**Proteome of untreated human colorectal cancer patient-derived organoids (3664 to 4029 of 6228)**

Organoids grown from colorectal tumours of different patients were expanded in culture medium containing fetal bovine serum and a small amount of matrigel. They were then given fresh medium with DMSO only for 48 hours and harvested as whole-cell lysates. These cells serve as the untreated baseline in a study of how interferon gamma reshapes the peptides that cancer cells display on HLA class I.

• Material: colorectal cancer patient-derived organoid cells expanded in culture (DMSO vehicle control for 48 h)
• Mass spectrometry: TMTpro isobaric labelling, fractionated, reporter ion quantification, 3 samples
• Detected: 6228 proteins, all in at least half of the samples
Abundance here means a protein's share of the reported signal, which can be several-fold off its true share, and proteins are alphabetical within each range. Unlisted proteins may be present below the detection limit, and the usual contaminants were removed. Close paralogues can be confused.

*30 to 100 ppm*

• AAMDC
• ABAT
• ABCB11
• ACOT13
• ACOT8
• ACTR10
• ACTR5
• AKAP17A
• AKT1
• ANAPC1
• ANKMY2
• ANLN
• AP3S1
• APLP2
• ARHGAP4
• ATL2
• ATP11B
• ATP5MF
• ATP9A
• ATPAF1
• AVEN
• BAZ2A
• BCKDHB
• BCL7A
• BICD2
• BICDL2
• C17orf75
• C4orf33
• C8orf82
• CACUL1
• CALD1
• CASP2
• CCDC137
• CCDC85C
• CCDC90B
• CDC34
• CDC42BPG
• CDK12
• CDS2
• CEACAM6
• CEP43
• CES2
• CFAP20
• CHMP3
• CHMP6
• CLMN
• CMC1
• CNOT11
• CNOT9
• CNPY3
• COBLL1
• COPS7B
• COX20
• CPNE2
• CRTC1
• CUX1
• DDX50
• DENND2D
• DHX8
• DMAC2L
• DMD
• DNAJA4
• DOCK8
• DPCD
• DPH2
• DTD1
• DUS1L
• DUSP12
• E2F4
• EIPR1
• ELMO3
• ELP6
• EMC10
• EMC4
• EMC7
• EML3
• ERCC3
• ERICH1
• ETNK1
• EXOSC6
• FAM114A1
• FAM133B
• FARP2
• FASTKD5
• FAU
• FCSK
• FHL2
• FKBP2
• GALK1
• GALT
• GATAD2B
• GATC
• GCFC2
• GGA3
• GIT1
• GLB1L2
• GLRX
• GLTP
• GNAI3
• GNAQ
• GNG12
• GOLGA1
• GOLT1B
• GOSR2
• GPATCH1
• GRB7
• GRPEL2
• GTF3C5
• HACD2
• HAGH
• HAUS4
• HAX1
• HDDC2
• HDHD3
• HECTD3
• HERC2
• HIRIP3
• HMCES
• HNF4G
• INAVA
• INCENP
• ING1
• INPPL1
• IRAK4
• ISCA2
• ISG15
• ITLN1
• KATNA1
• KCTD10
• KDELR2
• KDM1B
• KDM5C
• KGD4
• KIAA1191
• KIF1C
• KIF3A
• KIFC1
• KPNA4
• LAMB3
• LAMTOR3
• LGALS1
• LGMN
• LRCH4
• LRRC1
• LRRFIP2
• LSM12
• LTV1
• LYPLAL1
• MALT1
• MAN1A2
• MANBA
• MAP7D2
• MAX
• MB
• MCFD2
• MCUR1
• MED10
• MED23
• MED4
• MEP1A
• MET
• METTL2B
• MGLL
• MICALL1
• MIER1
• MLF2
• MOB2
• MORF4L2
• MOSPD2
• MPHOSPH8
• MRPL17
• MRPS18A
• MRPS21
• MRTFB
• MYO5C
• NAA30
• NCBP3
• NCKIPSD
• NDRG3
• NDUFB3
• NDUFB4
• NEDD1
• NEPRO
• NFATC2IP
• NFRKB
• NFXL1
• NGDN
• NHP2
• NHSL1
• NLE1
• NPC1
• NR2F2
• NSL1
• NSMCE4A
• NSUN6
• NT5C2
• NUDT16L1
• NUP35
• OAS1
• ODR4
• ORC2
• ORC4
• OSGEP
• PACS1
• PACSIN3
• PALM2AKAP2
• PARD6B
• PARS2
• PCIF1
• PCM1
• PDLIM2
• PDSS2
• PELO
• PEX14
• PEX3
• PHF8
• PHKB
• PIK3R1
• PIP4K2A
• PLEKHG3
• PLEKHJ1
• PNO1
• POGLUT1
• POLA1
• POLG
• POLR1F
• POLR2L
• POLR3B
• POLR3F
• PPP1CB
• PPP1CC
• PPP1R9B
• PPP3CA
• PPP4R1
• PRCC
• PRKACA
• PRORP
• PSMG2
• PTBP3
• PTDSS1
• PTGR1
• PTGR2
• PUM2
• PVR
• PYCR3
• QTRT1
• RAB13
• RAB20
• RAB3IP
• RAB43
• RAB6C
• RABEPK
• RAC1
• RAPH1
• RBBP4
• RBM42
• RDH13
• RDH14
• RFK
• RHPN2
• RICTOR
• RLIG1
• RNASEH2A
• RPA2
• RPAP1
• RPL22L1
• RPL37
• RSL24D1
• RSPRY1
• RXRB
• SCAI
• SDC1
• SEC24D
• SEC61B
• SEL1L3
• SERINC3
• SETD7
• SETDB1
• SETX
• SH3BP4
• SIRT3
• SLC20A2
• SLC25A19
• SLC37A4
• SLC39A14
• SLC44A1
• SLC67A1
• SLC7A6
• SMAD3
• SMC6
• SMG8
• SMIM12
• SMYD3
• SNTB2
• SNUPN
• SORBS3
• SOWAHC
• SRC
• SSNA1
• STAT5B
• STRN3
• STX16
• STX6
• SUMF2
• SURF1
• SYNJ2
• TAF2
• TAOK2
• TDRD7
• TENT4B
• TFCP2
• TFDP1
• TGS1
• TIMELESS
• TIMM21
• TIMM8A
• TIMM9
• TMED8
• TMEM115
• TMEM120A
• TMEM223
• TMEM33
• TMEM38B
• TMEM63A
• TNS4
• TOE1
• TOM1L1
• TOMM22
• TPD52L1
• TRIM15
• TRMT11
• TRMT112
• TSPAN14
• TSPAN6
• TTC27
• TTC38
• TTC39A
• TTC39B
• TUBGCP6
• UBE2C
• UBE2Q1
• UBE2R2
• UBR7
• USP22
• USP42
• USP6NL
• UTP3
• VIM
• VMA21
• VPS11
• VPS39
• VPS52
• VRK2
• VTI1B
• WDR18
• WDR4
• WDR48
• WDR55
• WNK1
• XRCC4
• XYLB
• ZCCHC17
• ZFC3H1
• ZFP36L2
• ZMYM3
• ZNF217